Saccharomyces cerevisiae Large ribosomal subunit protein bL12m (MNP1)

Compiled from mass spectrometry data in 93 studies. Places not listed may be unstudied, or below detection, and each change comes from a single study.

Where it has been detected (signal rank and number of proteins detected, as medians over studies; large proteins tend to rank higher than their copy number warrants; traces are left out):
meiotic cells [rank 500 of 2600 (1 study)]
colonies [rank 490 of 2500 (1 study)]
cultured cells [rank 720 of 3100 (78 studies, middle half 570 to 1000)]

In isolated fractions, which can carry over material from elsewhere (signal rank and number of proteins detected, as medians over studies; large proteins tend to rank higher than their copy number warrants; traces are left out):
cultured cells, nucleus [rank 100 of 3300 (1 study)]
cultured cells, mitochondria [rank 170 of 2700 (6 studies, 99 to 340)]
cultured cells, 3,000 g pellet [rank 230 of 3900 (1 study)]
cultured cells, 1,000 g pellet [rank 290 of 3900 (1 study)]
cultured cells, vacuoles [rank 220 of 2000 (2 studies, 100 to 330)]
cultured cells, size-exclusion fraction 6 (high molecular weight) [rank 130 of 580 (1 study)]
cultured cells, size-exclusion fraction 5 (high molecular weight) [rank 140 of 610 (1 study)]
cultured cells, 6,000 g pellet [rank 670 of 4000 (1 study)]
cultured cells, soluble fraction [rank 580 of 2700 (2 studies, 560 to 610)]
cultured cells, carbonate-washed membranes [rank 740 of 2900 (1 study)]

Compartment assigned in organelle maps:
mitochondrion [yeast cells]

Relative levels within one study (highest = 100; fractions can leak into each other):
fractions of cultured cells: carbonate-washed membranes 100, whole 63, crude membranes 61, ER membranes, Rtn1 immunoisolation 10
fractions of cultured cells: 3,000 g pellet 100, 1,000 g pellet 69, 6,000 g pellet 24, 12,000 g pellet 1

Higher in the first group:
Saccharomyces cerevisiae P1 strain colonies grown 4 days on GMA medium; psr1 psr2 double deletion vs wild type: 1.6× (n=3)
soluble fraction of Saccharomyces cerevisiae cultures; 46 °C for 10 min vs 25 °C: 1.9× (n=3)

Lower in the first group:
diploid SK1 budding yeast cells; 10 h vs 0 h in sporulation medium: 1.6× (n=3)
Saccharomyces cerevisiae BY4741 rrp6 deletion cells vs Saccharomyces cerevisiae BY4741 wild-type cells; rrp6 deletion vs wild type, both naive: 1.5× (n=4)

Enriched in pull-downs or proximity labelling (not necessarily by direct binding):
GFP-Trap pull-downs from baker's yeast cells; Pwp2-GFP pull-down vs GFP alone, both with empty vector: 2.5× (n=4)

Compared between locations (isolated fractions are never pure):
Saccharomyces cerevisiae cells expressing Elo3 bait grown in SCD complete medium; Elo3-isolated ER membranes vs whole cell lysate: 4.7× lower (n=3)